OTULINL (Inactive ubiquitin thioesterase OTULINL), Homo sapiens

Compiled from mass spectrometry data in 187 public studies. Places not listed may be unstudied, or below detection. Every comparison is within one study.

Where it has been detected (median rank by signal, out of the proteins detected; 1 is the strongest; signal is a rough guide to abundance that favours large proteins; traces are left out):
monocytes (Homo sapiens with Zika virus) | #720 of 2800 (1 study)
pancreatic islets | #1100 of 6900 (1 study)
PSN1 cells | #1300 of 8900 (1 study)
neutrophils | #970 of 3200 (3 studies, 960 to 1300)
blood neutrophils | #1100 of 4000 (7 studies, 740 to 1400)
pelvis bone marrow | #1300 of 5500 (1 study)
intermediate monocytes | #1300 of 4100 (1 study)
iPSC-derived microglia | #1600 of 6500 (3 studies, 1000 to 1700)
MV4-11 cells | #1700 of 6700 (3 studies, 1300 to 2200)
OVCAR-3 cells | #1900 of 8700 (2 studies, 1900 to 2000)
THP-1 cells (Homo sapiens with Semliki Forest virus) | #1500 of 4900 (1 study)
pancreatic β-like cell spheroids | #1100 of 2400 (1 study)
pelvis | #1700 of 5400 (1 study)
THP-1 cells | #1700 of 5900 (10 studies, middle half 1300 to 2800)
iPSC-derived macrophages | #2100 of 7200 (2 studies, 2000 to 2300)
vertebra bone marrow | #1900 of 5400 (1 study)
COR-L24 cells | #2400 of 8500 (1 study)
monocytes | #1400 of 2800 (3 studies, 620 to 2000)
sputum | #1400 of 2600 (1 study)
liver metastasis | #2300 of 7000 (1 study)
peripheral blood leukemia cells | #2200 of 5600 (2 studies, 1800 to 2500)
low-density neutrophils | #1700 of 3200 (1 study)
peripheral blood AML blasts | #2300 of 5500 (1 study)
THP-1 macrophages (Homo sapiens with Vaccinia virus) | #2600 of 7200 (1 study)
PC-3 cells | #2700 of 7500 (4 studies, 1400 to 3400)
HT-29 cells | #3100 of 9400 (2 studies, 2200 to 3900)
SW1463 cells | #2900 of 8600 (1 study)
D283 Med cells | #3200 of 9600 (1 study)
meninges | #1800 of 3100 (1 study)
vertebra | #2500 of 5700 (1 study)
bile duct | #2300 of 4600 (1 study)
colon goblet cells | #2800 of 6800 (1 study)
monocyte-derived macrophages | #2600 of 5700 (5 studies, 1000 to 3200)
THP-1 macrophages | #2500 of 5200 (6 studies, 1700 to 3100)
KM12SM cells | #2900 of 6700 (1 study)
skull bone marrow | #2300 of 4300 (1 study)
3D bone model | #2000 of 3300 (1 study)
AML cells | #2800 of 6300 (2 studies)
CD8+ T cell clones | #1900 of 2800 (1 study)
microglia | #3100 of 7200 (1 study)
colorectal tumor | #2900 of 6100 (3 studies, 2800 to 3000)
CD4+ T cells | #3300 of 7700 (2 studies, 2800 to 3900)
bronchoalveolar lavage fluid | #2600 of 4600 (1 study)
WaGa cells (Homo sapiens with Merkel cell polyomavirus) | #2500 of 4200 (1 study)
cholangiocytes | #3300 of 7500 (1 study)
colon | #2600 of 4400 (4 studies, 2000 to 3100)
mature monocyte-derived dendritic cells (Homo sapiens with human herpesvirus 2) | #2400 of 3800 (1 study)
induced neurons | #3400 of 7600 (1 study)
Merkel cell carcinoma xenograft tumor (Homo sapiens with Mus musculus) | #4100 of 11000 (1 study)
OCI-AML5 cells | #3000 of 5900 (1 study)
HEK293T cells | #3700 of 8500 (4 studies, 1800 to 6300)
kidney | #2700 of 4600 (2 studies, 1600 to 3800)
mature monocyte-derived dendritic cells | #2500 of 3800 (1 study)
OCI-AML3 cells | #2700 of 4300 (3 studies, 2400 to 2800)
intestinal organoid monolayers (Homo sapiens with microbial community) | #3200 of 6300 (1 study)
rectal cancer | #2600 of 4000 (1 study)
exocrine pancreas | #3400 of 6700 (1 study)
CD8+ CAR-T cells | #3300 of 6400 (1 study)
ovarian tumor | #3900 of 8900 (1 study)
patient-derived tumoroids | #3400 of 6600 (1 study)
CD4+ CAR-T cells | #2900 of 5100 (1 study)
skull | #3000 of 5100 (1 study)
peripheral blood mononuclear cells | #3300 of 6300 (3 studies, 1900 to 3900)
monocyte-derived mature dendritic cells (Homo sapiens with Human alphaherpesvirus 1) | #2600 of 3900 (1 study)
U2OS cells | #4100 of 9300 (2 studies, 3400 to 4700)
monocyte-derived mature dendritic cells (Homo sapiens with Human alphaherpesvirus 2) | #2600 of 3900 (1 study)
transplanted colon organoids | #3500 of 6700 (1 study)
nasal mucosa | #2700 of 4000 (1 study)
AML blasts | #3300 of 5800 (2 studies, 3200 to 3400)
pancreatic tumor | #3800 of 7600 (1 study)
placenta barrier model | #3700 of 7000 (1 study)
OV231 cells | #3800 of 7200 (1 study)
SH-SY5Y cells | #4000 of 8100 (8 studies, middle half 3100 to 4500)
PL-21 cells | #3400 of 5700 (1 study)
Caco-2 cells (Homo sapiens with Severe acute respiratory syndrome coronavirus 2) | #3300 of 5200 (1 study)
colon organoids | #3900 of 7500 (1 study)
CD4+CCR6+ T cells | #3200 of 5000 (1 study)
PEO1 cells | #3700 of 6300 (1 study)
SK-N-BE(2)-C cells | #3200 of 4700 (1 study)
SKM-1 cells | #3600 of 6000 (1 study)
BE(2)-C cells | #4000 of 7400 (1 study)
lung | #4600 of 9800 (2 studies, 4000 to 5300)
VCaP cells | #4000 of 7100 (1 study)
KCNR cells | #4500 of 8700 (1 study)
naive T cells | #3500 of 5400 (1 study)
Huh7 cells | #4100 of 7500 (4 studies, 3100 to 7000)
NCI-H660 cells | #4700 of 9500 (1 study)
HCT116 cells | #4500 of 8300 (1 study)
LNCaP cells | #4000 of 6600 (3 studies, 2500 to 5500)
T cells | #3500 of 5100 (1 study)
mobilized peripheral blood CD34+ cells | #4500 of 8300 (1 study)
KM12 cells | #4000 of 6700 (1 study)
U1 cells (Homo sapiens with Human immunodeficiency virus 1) | #3900 of 6400 (1 study)
HEK293 Flp-In cells | #4600 of 8400 (1 study)
SU.86.86 cells | #4400 of 7900 (1 study)
iPSC-derived neuronal cells | #4400 of 7600 (1 study)
H441 cells | #4400 of 7700 (2 studies, 4100 to 4800)
2-cell embryo | #3900 of 6100 (1 study)
blastocyst | #3800 of 5800 (1 study)
TEX cells | #4200 of 6800 (1 study)
KG-1 cells | #4000 of 6000 (1 study)
OCI-AML2 cells | #4000 of 6100 (1 study)
KM12C cells | #4300 of 6800 (1 study)
PLB-985 cells | #4000 of 5900 (1 study)
LS180 cells | #5400 of 11000 (1 study)
MM1 cells | #4000 of 5900 (1 study)
T-REx-293 cells | #5000 of 8900 (1 study)
induced pluripotent stem cells | #4800 of 7900 (2 studies, 4700 to 4800)
Huh7 cells (Homo sapiens with Severe acute respiratory syndrome coronavirus 2) | #4700 of 7600 (1 study)
medulloblastoma | #4900 of 8200 (1 study)
medulloblastoma tumor | #4900 of 8300 (1 study)
U937 cells | #4300 of 6400 (1 study)
melanoma | #4600 of 7300 (1 study)
HEK293 cells | #4800 of 7800 (8 studies, middle half 4300 to 5300)
MDA-MB-231 cells | #5300 of 9500 (2 studies, 4600 to 6000)
A549 cells (Homo sapiens with Influenza A virus) | #5100 of 8600 (1 study)
293T cells | #4900 of 7600 (1 study)
293T cells (Homo sapiens with Severe acute respiratory syndrome coronavirus 2) | #4900 of 7600 (1 study)
GP2d cells | #4700 of 6700 (1 study)
MCF7 cells | #5400 of 8900 (1 study)
iPSC-derived dopaminergic neurons | #5400 of 8800 (1 study)
iPSC-derived neural cells | #5300 of 8300 (1 study)
SNU-C5 cells (Homo sapiens with Escherichia coli) | #6000 of 9100 (1 study)
iPSC-derived cardiomyocytes | #6600 of 11000 (1 study)
MIA PaCa-2 cells | #6000 of 8600 (1 study)

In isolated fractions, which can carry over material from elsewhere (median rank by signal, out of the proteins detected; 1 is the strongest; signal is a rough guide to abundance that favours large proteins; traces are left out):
THP-1 macrophages, lipid droplets | #80 of 1600 (1 study)
neuroblastoma xenograft, plasma membrane | #510 of 4300 (1 study)
NB-EBC1 cells, plasma membrane | #1300 of 5000 (1 study)

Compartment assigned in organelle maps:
endoplasmic reticulum | Flp-In 293 cells, THP-1 cells, iNeurons

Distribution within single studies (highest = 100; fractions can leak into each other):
pleura cancer cell lines 100, endometrium cancer cell lines 77, large intestine cancer cell lines 54, kidney cancer cell lines 47, down to skin cancer cell lines 25
HCC70 cells 100, MCF7 cells 46, HCC1187 cells 31, HCC1569 cells 29, down to LCC2 cells 14
MDA-MB-157 cells 100, SUM149PT cells 41, HCC1143 cells 31, CAL-51 cells 28, down to HCC1419 cells 21
SUM185PE cells 100, HCC1599 cells 51, HCC2157 cells 40, MDA-MB-231 cells 39, down to MDA-MB-468 cells 22
Kupffer cells 100, liver sinusoidal endothelial cells 1
OCI-AML3 cells 100, OCI-AML5 cells 71, PL-21 cells 52, SKM-1 cells 50, down to Mono-Mac-6 cells 10
TALL-104 cells 100, CCRF-HSB-2 cells 79, MOLT-16 cells 57, MOLT-13 cells 57, down to MHH-CALL-4 cells 4
COR-L24 cells 100, SU.86.86 cells 22, TT cells 3
fractions of HEK293T cells: REEP5-positive ER membrane vesicles 100, microsomes 10, whole 5
fractions of MDA-MB-231 cells: large extracellular vesicles 100, motile vesicles 65, blebbisomes 61, small extracellular vesicles 6

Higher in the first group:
human 22Rv1 prostate cancer cells vs human RWPE-1 benign prostate epithelial cells; 22Rv1 prostate cancer cells vs benign RWPE-1 cells, both in MEM: 2.4x (n=3)
human A549 lung adenocarcinoma cells; dexamethasone (1 µM, 48 h) vs untreated: 5.5x (n=4)
cultured human cells (FamB set); Torin plus CK2 inhibitor vs Torin alone: 1.4x (n=4)
microdissected parenchymal regions of pancreas from pancreatic ductal adenocarcinoma patients; neoplastic parenchyma vs histologically healthy acinar parenchyma: 2.4x (n=9)
human HEK293 wild-type cells; hypoxia (1% O2, 1 week) vs normoxia (21% O2): 1.6x (n=3)
human HEK293T cells; chronic heat stress 39 °C for 4 days vs 37 °C, Hsp90β knockout: 1.5x (n=3)
human HEK293T cells; NDUFB10 knockout vs wild type: 1.7x (n=3)
human HEK293T cells; TIMMDC1 knockout vs wild type: 2.1x (n=3)
CD34-positive hematopoietic stem cells from mobilized peripheral blood of healthy donors, expanded in vitro; 14 days on 2D polystyrene vs day 0: 3.5x (n=4)
CD34-positive hematopoietic stem cells from mobilized peripheral blood of healthy donors, expanded in vitro; 14 days on 3D PDMS scaffolds vs day 0: 3.9x (n=4)
human Hep3B hepatoma cells with endogenous PNPLA3 (HiBiT-tagged); PNPLA3-I148M vs wild-type PNPLA3: 1.4x (n=8)
human HMC3 microglial cells; Torin2 (24 h) vs DMSO: 1.6x (n=3)
H9 human embryonic stem cells differentiating into induced neurons by NGN2 induction; day 1 vs day 0 of neuronal differentiation: 4.3x (n=2)
H9 human embryonic stem cells differentiating into induced neurons by NGN2 induction; day 2 vs day 0 of neuronal differentiation: 5.3x (n=2)
H9 human embryonic stem cells differentiating into induced neurons by NGN2 induction; day 4 vs day 0 of neuronal differentiation: 3.2x (n=2)
H9 human embryonic stem cells differentiating into induced neurons by NGN2 induction; day 6 vs day 0 of neuronal differentiation: 2.7x (n=2); this study has 3 more such comparisons
human iPSC-derived cells carrying doxycycline-inducible NGN2, cultured feeder-free; day 7 of neuronal induction vs undifferentiated iPSCs: 3.8x (n=3)
human iPSC-derived cells carrying doxycycline-inducible NGN2, cultured feeder-free; day 14 of neuronal induction vs undifferentiated iPSCs: 4.2x (n=3)
human KOLF2.1J iPSCs differentiated into neurons in culture; day 3 of neuronal differentiation vs undifferentiated iPSCs: quantified only in day 3 (n=5)
human Ff-I01 iPSCs differentiated into hepatocyte-like cells in 2D culture; day 4 of differentiation vs day 0 iPSCs: 1.7x (n=2)
human Ff-I01 iPSCs differentiated into hepatocyte-like cells in 2D culture; day 7 of differentiation vs day 0 iPSCs: 1.4x (n=3)
human Ff-I01 iPSCs differentiated into hepatocyte-like cells in 2D culture; day 21 of differentiation vs day 0 iPSCs: 2.1x (n=3)
human JMSU1 bladder cancer cells; erdafitinib-resistant vs parental: quantified only in resistant (n=3)
human LNCaP prostate cancer cells vs human RWPE-1 benign prostate epithelial cells; LNCaP prostate cancer cells vs benign RWPE-1 cells, both in MEM: 3.7x (n=3)
human LNCaP cells grown in charcoal-stripped serum medium; 10 nM R1881 vs ethanol vehicle: 14x (n=3)
membrane proteins from human lung adenocarcinoma cell lines; CL1-5 cell line vs CL1-0 cell line: 1.7x (n=3)
human MDA-MB-231 breast cancer cells; palbociclib (7 days) vs DMSO, in serum-containing medium: 1.6x (n=2)
human MDA-MB-231 breast cancer cells; palbociclib (7 days) vs DMSO, serum-free medium for the last 24 h: 1.4x (n=3)
human OCI-Ly8 diffuse large B cell lymphoma cells; DOT1L inhibitor plus EZH2 inhibitor vs DMSO: quantified only in Combination (n=4)
human PaTu-8902 pancreatic cancer cells; 500 nM brequinar (7 days) vs DMSO: 2x (n=3)
human PaTu-8902 pancreatic cancer cells; 5 uM brequinar (7 days) vs DMSO: 1.8x (n=3)
human PC3 prostate cancer cells vs human RWPE-1 benign prostate epithelial cells; PC3 prostate cancer cells vs benign RWPE-1 cells, both in MEM: 8.6x (n=3)
sonicate fluid from arthroplasty components removed at revision surgery from people; periprosthetic joint infection vs non-infectious arthroplasty failure: 1.8x (n=24)
PMA-differentiated human THP-1 macrophages; MVA infection (12 h) vs mock-infected (12 h): 1.4x (n=2)
PMA-differentiated human THP-1 macrophages; MVA infection with cytosine arabinoside (12 h) vs mock-infected (12 h): 1.4x (n=2)
PMA-differentiated human THP-1 macrophages; M1-like polarization (IFN-gamma + LPS) vs M0 macrophages: 1.6x (n=3)
human VCaP prostate cancer cells after 2 days in hormone-deprived medium; 1 nM R1881 for 14 h vs DMSO: 1.9x (n=3)
human VCaP prostate cancer cells after 2 days in hormone-deprived medium; 1 nM R1881 for 28 h vs DMSO: 2.4x (n=3)

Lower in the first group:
human induced pluripotent stem cells differentiated into keratinocytes in culture; day 17 of differentiation vs day 0: quantified only in Day 0 (n=5)
early-stage non-small cell lung cancer tumours; squamous cell carcinoma vs adenocarcinoma: 1.3x (n=32)
monocyte-derived myeloid cells from healthy human blood donors vs monocytes from healthy human blood donors; M1 macrophages vs monocytes: 5x (n=3)
human PC-3 prostate cancer cells; β-boswellic acid (50 µM, 48 h) vs untreated: 1.5x (n=3)
human induced pluripotent stem cell-derived retinal pigment epithelium monolayers; 12 h after enzymatic dissociation vs undissociated monolayer: 1.3x (n=3)
human induced pluripotent stem cell-derived retinal pigment epithelium monolayers; 48 h after enzymatic dissociation vs undissociated monolayer: 1.6x (n=3)
PMA-differentiated human THP-1 macrophages vs human THP-1 cells; PMA-differentiated M0 macrophages vs undifferentiated THP-1 monocytes: 1.9x (n=3)
PMA-differentiated human THP-1 macrophages; fucoidan (50 µg/ml) vs no fucoidan, both M1-like polarized: 1.5x (n=3)

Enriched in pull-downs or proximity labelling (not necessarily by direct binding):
engineered vascular tissues (fibrin-based 3D hydrogels) from primary human aortic smooth muscle cells, deglycosylated; guanidine-extracted ECM-enriched fraction vs tissue lysis buffer soluble fraction: 5.7x (n=7)
APEX2 proximity-labelling streptavidin pull-downs from human HEK293 Flp-In T-REx cells; APEX2-ULK1 vs APEX2 alone, both with FIP200 siRNA: 2.4x (n=3)
pull-downs of SFB-tagged proteins from human HEK293T cells; SFB-FAM134B pull-down vs SFB-empty pull-down, both with non-targeting siRNA: quantified only in FAM134B NT (n=3)
anti-FLAG pull-downs from human HEK293T cells co-expressing PLD3 and FICD; PLD3-FLAG pull-down vs untagged PLD3 control: quantified only in PLD3-FLAG bait (n=3)

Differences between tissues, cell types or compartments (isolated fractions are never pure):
Homo sapiens CD4+ T cells; membrane/organelle fraction vs cytosol, resting cells: 5.8x higher (n=3)
extracellular vesicles from human MDA-MB-231 breast cancer cells; MoVes vs small EVs: 11x higher (n=3)
Homo sapiens; islets vs exocrine tissue, non-pregnant: 4.1x higher (n=6)
Homo sapiens; skull vs pelvis: 1.5x lower (n=15)

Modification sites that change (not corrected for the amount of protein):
S6 phosphorylation (Q9NUU6): human NCI-H358 lung cancer cells; MRTX1257 (24 h) vs DMSO: 1.8x lower (n=4)